== Sus scrofa CEL Carboxylic ester hydrolase ==

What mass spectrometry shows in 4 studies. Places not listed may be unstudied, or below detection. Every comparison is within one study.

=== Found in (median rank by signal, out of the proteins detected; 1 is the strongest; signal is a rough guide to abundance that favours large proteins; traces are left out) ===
pancreas  #59 of 6500 (2 studies, 6 to 110)
feces (microbial community with Sus scrofa domesticus)  #97 of 160 (1 study)
proximal colon  #1700 of 3500 (1 study)